== Pxn (Paxillin) in Mus musculus (entries 1 to 215 of 431) ==

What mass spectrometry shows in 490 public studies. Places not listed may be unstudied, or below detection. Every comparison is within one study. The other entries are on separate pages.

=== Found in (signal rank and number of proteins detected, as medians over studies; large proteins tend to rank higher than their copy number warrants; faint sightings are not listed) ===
• liver endothelial cells [rank 250 of 4100 (1 study)]
• glomeruli [rank 550 of 9700 (1 study)]
• glomerular endothelial cells [rank 360 of 4000 (1 study)]
• bone marrow neutrophils [rank 390 of 4000 (3 studies, 270 to 460)]
• podocytes [rank 490 of 5500 (2 studies, 460 to 510)]
• lung tumor [rank 520 of 5500 (1 study)]
• Hoxb8-derived neutrophils [rank 530 of 3900 (1 study)]
• bone marrow monocytes [rank 590 of 4100 (1 study)]
• induced regulatory T cells [rank 610 of 3800 (1 study)]
• renal proximal tubule cells [rank 460 of 2000 (1 study)]
• cortical astrocytes [rank 850 of 6500 (1 study)]
• bEnd.3 cells [rank 770 of 5300 (2 studies, 650 to 890)]
• immortalized bone marrow-derived macrophages [rank 710 of 4400 (5 studies, 670 to 3200)]
• mesangial cells [rank 630 of 3500 (1 study)]
• liver sinusoidal endothelial cells [rank 870 of 6500 (1 study)]
• LLC cells [rank 830 of 5500 (1 study)]
• synovial fluid [rank 520 of 2000 (1 study)]
• blood myeloid cells [rank 900 of 6000 (1 study)]
• lung [rank 830 of 5000 (21 studies, middle half 630 to 1000)]
• lung neutrophils [rank 760 of 4000 (2 studies, 490 to 1000)]
• brain endothelial cells [rank 750 of 3700 (6 studies, 540 to 1400)]
• AML cells [rank 940 of 5600 (1 study)]
• bone marrow inflammatory monocytes [rank 1000 of 6700 (1 study)]
• ML-1 cells [rank 1100 of 7000 (1 study)]
• blood progenitor cells [rank 1200 of 8300 (1 study)]
• osteoclasts [rank 810 of 3400 (1 study)]
• sciatic nerve [rank 1000 of 5500 (6 studies, 780 to 1500)]
• MutuDC cells [rank 1200 of 6400 (1 study)]
• skin fibroblasts [rank 1100 of 5400 (1 study)]
• lineage-negative bone marrow cells [rank 920 of 4000 (1 study)]
• fetal liver HSPCs [rank 910 of 3800 (1 study)]
• primary myoblasts [rank 1100 of 6000 (1 study)]
• kidney glomerulus [rank 1400 of 8800 (1 study)]
• colon epithelium (Mus musculus with Citrobacter rodentium) [rank 1200 of 6300 (1 study)]
• granulosa cells [rank 890 of 3200 (1 study)]
• glomerulus [rank 1000 of 4200 (5 studies, 390 to 1700)]
• E0771 cells [rank 1200 of 6000 (1 study)]
• blood basophils [rank 990 of 3700 (1 study)]
• cardiac endothelial cells [rank 770 of 2100 (1 study)]
• lung adenocarcinoma cells [rank 1200 of 5500 (1 study)]
• Renca cells [rank 520 of 920 (1 study)]
• cecum [rank 1100 of 4200 (1 study)]
• small cell lung cancer cells [rank 1300 of 5700 (1 study)]
• kidney tubules [rank 1400 of 6100 (2 studies, 1000 to 1700)]
• cecal contents (microbial community with Mus musculus) [rank 750 of 1800 (1 study)]
• type II pneumocytes [rank 730 of 1600 (1 study)]
• colon epithelial cells [rank 1400 of 5800 (4 studies, 1100 to 2800)]
• bone marrow-derived dendritic cells [rank 1000 of 3200 (1 study)]
• diaphragm [rank 1500 of 6100 (1 study)]
• aorta [rank 1200 of 4400 (3 studies, 1200 to 2100)]
• leukemia stem cells [rank 1500 of 6100 (2 studies, 660 to 2300)]
• skeletal muscle endothelial cells [rank 540 of 810 (1 study)]
• MH22a cells [rank 1500 of 6300 (1 study)]
• iKras PDAC cells [rank 1400 of 5100 (1 study)]
• Hoxb8 progenitor cells [rank 1300 of 4800 (1 study)]
• heart endothelial cells [rank 550 of 820 (1 study)]
• colon (Mus musculus with Citrobacter rodentium) [rank 1300 of 4700 (1 study)]
• subcutaneous adipose tissue [rank 1500 of 6200 (2 studies, 1400 to 1600)]
• natural killer cells [rank 1300 of 4600 (1 study)]
• bone marrow [rank 1300 of 4400 (4 studies, 300 to 4200)]
• visceral adipose tissue [rank 1600 of 6300 (2 studies, 1500 to 1700)]
• mammary tumor cells [rank 1000 of 2700 (1 study)]
• Hoxb8-FL cells [rank 1000 of 2600 (1 study)]
• muscle [rank 1200 of 3500 (2 studies, 1100 to 1300)]
• thoracic aorta [rank 1800 of 7900 (1 study)]
• cultured microglia [rank 1700 of 7000 (1 study)]
• spermatogonia [rank 1600 of 5900 (2 studies, 1500 to 1700)]
• peripheral nerve [rank 1100 of 2900 (1 study)]
• sublingual gland [rank 1300 of 3900 (1 study)]
• fibroblasts [rank 1700 of 6400 (2 studies, 1500 to 1900)]
• jejunum [rank 1800 of 6700 (2 studies, 1600 to 1900)]
• kidney [rank 1600 of 5100 (24 studies, middle half 1200 to 2100)]
• Paneth cells (Mus musculus with Salmonella enterica) [rank 1500 of 4600 (1 study)]
• aortic root [rank 1100 of 2400 (1 study)]
• AML12 cells [rank 1400 of 4100 (3 studies, 1300 to 3300)]
• pancreatic cancer cells [rank 1900 of 7100 (1 study)]
• alveolar type 2 cells [rank 1400 of 3700 (1 study)]
• bone marrow-derived macrophages [rank 1600 of 5100 (11 studies, middle half 1400 to 2200)]
• Paneth cells [rank 1500 of 4600 (1 study)]
• intestine [rank 1800 of 6000 (4 studies, 730 to 3200)]
• kidney (Mus musculus with Mouse kidney parvovirus) [rank 1100 of 2100 (1 study)]
• gastruloids [rank 1700 of 5500 (1 study)]
• kidney cortex [rank 970 of 1700 (2 studies, 960 to 980)]
• RAW264.7 cells [rank 1700 of 5300 (3 studies, 360 to 2900)]
• flexor digitorum brevis muscle [rank 970 of 1700 (1 study)]
• Hoxb8-derived macrophages [rank 1600 of 4300 (1 study)]
• lung fibroblasts [rank 2000 of 7100 (1 study)]
• cerebral microvessels [rank 1200 of 2300 (1 study)]
• testis [rank 2000 of 7200 (5 studies, 1500 to 2100)]
• monocytic MDSCs [rank 1000 of 1900 (1 study)]
• peritoneal macrophages [rank 2000 of 6800 (1 study)]
• embryo head [rank 2100 of 7400 (1 study)]
• dorsal root ganglion [rank 2200 of 7900 (3 studies, 1500 to 2600)]
• C2C12 cells [rank 2000 of 6100 (2 studies, 1600 to 2400)]
• microglia [rank 2000 of 6100 (8 studies, middle half 1800 to 2300)]
• cortical thymic epithelial cells [rank 1400 of 2900 (1 study)]
• right atrium [rank 1900 of 5500 (1 study)]
• N9 microglia [rank 2000 of 6300 (1 study)]
• NCU10K cells [rank 1500 of 3600 (1 study)]
• heart left ventricle [rank 1800 of 5000 (3 studies, 1500 to 2800)]
• MPC3 cells [rank 1300 of 2500 (1 study)]
• colon [rank 1600 of 3700 (10 studies, middle half 1500 to 2600)]
• preosteoclasts [rank 2000 of 5600 (1 study)]
• marginal zone B cells [rank 1800 of 4900 (1 study)]
• splenic marginal zone B cells [rank 1900 of 4900 (1 study)]
• subcutaneous white adipose tissue [rank 2100 of 6100 (3 studies, 1900 to 2900)]
• preMegE bone marrow progenitors [rank 1700 of 4200 (1 study)]
• left atrium [rank 2000 of 5500 (1 study)]
• LM3 cells [rank 2100 of 5800 (1 study)]
• head [rank 2100 of 5800 (1 study)]
• forebrain [rank 2400 of 7600 (1 study)]
• intestinal organoids [rank 1900 of 4600 (3 studies, 1400 to 3500)]
• B16 cells [rank 2100 of 5600 (1 study)]
• kidney abscess (Mus musculus with Staphylococcus aureus) [rank 1300 of 2100 (1 study)]
• submandibular gland [rank 1700 of 3900 (1 study)]
• mIMCD-3 cells [rank 2000 of 5100 (2 studies, 890 to 3100)]
• kidney medullary cells [rank 1800 of 4200 (1 study)]
• soleus muscle [rank 1800 of 4200 (7 studies, 1200 to 2800)]
• peritoneal exudate cells [rank 1900 of 4700 (1 study)]
• activated splenocytes [rank 2000 of 5000 (1 study)]
• heart [rank 1800 of 4100 (23 studies, middle half 1400 to 2500)]
• epididymal white adipose tissue [rank 2100 of 5500 (4 studies, 700 to 2100)]
• preCFU-E bone marrow progenitors [rank 1900 of 4400 (1 study)]
• brown adipose tissue [rank 2000 of 4700 (7 studies, 560 to 3300)]
• liver-recruited macrophages [rank 2000 of 4600 (1 study)]
• BMA3.1A7 cells [rank 2200 of 5500 (1 study)]
• lens [rank 1600 of 3100 (2 studies, 1500 to 1700)]
• RIL-175 cells [rank 1300 of 1900 (1 study)]
• spleen T cells [rank 1700 of 3300 (1 study)]
• lymph node T cells [rank 2500 of 7000 (1 study)]
• posterior presomitic mesoderm [rank 2500 of 7400 (1 study)]
• B cells [rank 2300 of 6000 (3 studies, 2200 to 2800)]
• forearm bone [rank 2400 of 6400 (1 study)]
• spleen [rank 2400 of 6300 (12 studies, middle half 1800 to 3500)]
• hepatocytes [rank 2600 of 7600 (3 studies, 2200 to 4000)]
• muscle stem cells [rank 2300 of 5900 (2 studies, 1700 to 2900)]
• extensor digitorum longus muscle [rank 1700 of 3400 (2 studies, 1100 to 2300)]
• muscle satellite cells [rank 1600 of 2700 (1 study)]
• femur [rank 2400 of 6200 (1 study)]
• lung tumor-derived cells [rank 1400 of 2000 (1 study)]
• Th2 cells [rank 2600 of 7200 (2 studies, 2300 to 2900)]
• gonadal white adipocytes [rank 2700 of 7600 (1 study)]
• macrophages [rank 2300 of 5500 (2 studies, 2100 to 2400)]
• embryo [rank 2300 of 5700 (1 study)]
• thymus [rank 2700 of 7800 (3 studies, 820 to 3300)]
• bone marrow-derived macrophages (Mus musculus with Mycobacterium avium) [rank 1400 of 2100 (1 study)]
• pelvis [rank 2400 of 6100 (1 study)]
• CGR8 cells [rank 2400 of 6000 (1 study)]
• distal colon [rank 2400 of 6000 (1 study)]
• cardiomyocytes [rank 2400 of 5800 (2 studies, 1900 to 2900)]
• ileum [rank 2400 of 6100 (1 study)]
• proximal colon [rank 2400 of 5900 (1 study)]
• nucleus pulposus [rank 2100 of 4300 (1 study)]
• somites [rank 2800 of 7500 (1 study)]
• embryonic fibroblasts [rank 2300 of 5300 (22 studies, middle half 1800 to 2600)]
• T cells [rank 2500 of 6100 (3 studies, 1600 to 3100)]
• rectus femoris muscle [rank 1700 of 2700 (1 study)]
• spermatocytes [rank 2700 of 7000 (1 study)]
• muscle-tendon junction [rank 1900 of 3400 (1 study)]
• mast cells [rank 2600 of 6600 (1 study)]
• cytotoxic T cells [rank 2600 of 6600 (5 studies, 730 to 3200)]
• liver [rank 2400 of 5300 (63 studies, middle half 1700 to 2900)]
• quadriceps muscle [rank 2100 of 4200 (2 studies, 1600 to 2600)]
• skeletal muscle [rank 2000 of 3700 (10 studies, middle half 1500 to 2500)]
• anterior presomitic mesoderm [rank 2800 of 7500 (1 study)]
• NSC-34 cells [rank 2600 of 6300 (1 study)]
• CD4+ T cells [rank 2800 of 7100 (7 studies, 1300 to 4100)]
• naive CD4+ T cells [rank 2100 of 3800 (1 study)]
• gonadal adipose tissue [rank 2700 of 6400 (1 study)]
• RAW264.7 cells (Mus musculus with Streptococcus suis) [rank 1800 of 2800 (1 study)]
• immortalized macrophages [rank 2000 of 3400 (2 studies, 1100 to 2900)]
• calvarial osteoblasts [rank 2300 of 4800 (1 study)]
• CLU177 cells [rank 2200 of 4100 (1 study)]
• right ventricle [rank 2400 of 5000 (2 studies, 1800 to 3100)]
• spinal cord neural stem cells [rank 2500 of 5400 (1 study)]
• stomach [rank 3100 of 8000 (2 studies, 2900 to 3200)]
• ovary [rank 2900 of 6900 (2 studies, 2800 to 3000)]
• CD8+ T cells [rank 2800 of 6500 (14 studies, middle half 1800 to 3400)]
• tendon [rank 2100 of 3600 (1 study)]
• heart infarct border zone [rank 1900 of 2900 (1 study)]
• pericytes [rank 2500 of 5000 (1 study)]
• round spermatids [rank 2800 of 6100 (2 studies, 2600 to 3000)]
• NIH-3T3 cells [rank 2600 of 5300 (6 studies, 1200 to 3100)]
• J774A.1 cells [rank 2800 of 5900 (1 study)]
• KPK cells [rank 2200 of 3700 (1 study)]
• peritoneal mast cells [rank 2500 of 4700 (1 study)]
• BV-2 cells [rank 2900 of 6200 (3 studies, 2600 to 3800)]
• cardiac outflow tract [rank 2900 of 6200 (1 study)]
• neocortex [rank 2600 of 5100 (1 study)]
• splenic red pulp macrophages [rank 3000 of 6400 (1 study)]
• 3T3-L1 adipocytes [rank 2000 of 3000 (1 study)]
• reprogrammed hepatocytes [rank 2300 of 3800 (1 study)]
• small intestine [rank 2900 of 6000 (2 studies, 2500 to 3400)]
• KP-1 cells [rank 2300 of 3600 (1 study)]
• Ba/F3 cells [rank 2800 of 5300 (2 studies, 2700 to 2900)]
• adipose tissue [rank 3100 of 6500 (1 study)]
• bone marrow pro/pre-B cells [rank 2500 of 4200 (1 study)]
• calvaria [rank 2600 of 4600 (1 study)]
• gastrocnemius muscle [rank 2400 of 3800 (4 studies, 1700 to 2600)]
• spleen B cells [rank 3000 of 5900 (2 studies, 2100 to 3900)]
• pancreas [rank 3400 of 7400 (2 studies, 3100 to 3700)]
• paw skin [rank 3300 of 6900 (2 studies, 3200 to 3400)]
• gastric epithelial cells [rank 2600 of 4400 (1 study)]
• blastocyst [rank 2600 of 4300 (2 studies, 2500 to 2800)]
• astrocytes [rank 3300 of 6800 (2 studies, 2900 to 3700)]
• alveolar macrophages [rank 2600 of 4000 (1 study)]
• C2C12 myotubes [rank 3000 of 5400 (2 studies, 2500 to 3500)]
• left ventricle [rank 2900 of 4900 (3 studies, 1600 to 3300)]
• embryonic stem cells [rank 3100 of 5700 (13 studies, middle half 2900 to 3400)]
• IMG microglial cells [rank 3700 of 7700 (2 studies, 3600 to 3800)]
• hematopoietic progenitor cells [rank 3400 of 6600 (1 study)]
• MEF cells [rank 3000 of 5100 (1 study)]
• activated B cells [rank 3700 of 7800 (2 studies, 3000 to 4400)]
• embryonic cerebral cortex [rank 3300 of 6200 (2 studies, 2300 to 4400)]
• T-cell blasts [rank 2700 of 4100 (1 study)]